# Homo sapiens Q59E93 (Aminopeptidase)

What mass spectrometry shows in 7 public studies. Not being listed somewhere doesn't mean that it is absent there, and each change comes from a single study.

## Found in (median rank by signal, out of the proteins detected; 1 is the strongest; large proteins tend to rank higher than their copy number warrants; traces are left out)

coronary artery smooth muscle cells [#98 of 3600 (2 studies, 88 to 110)]
hTERT-BJ-5ta fibroblasts [#82 of 2300 (1 study)]
liver microtissues [#320 of 1300 (1 study)]
craniopharyngioma [#1200 of 5300 (1 study)]

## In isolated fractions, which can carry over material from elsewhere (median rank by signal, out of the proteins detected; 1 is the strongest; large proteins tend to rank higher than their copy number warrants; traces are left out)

monocyte-derived macrophages, cell surface [#13 of 890 (1 study)]
MIHA cells, extracellular vesicles [#66 of 1800 (1 study)]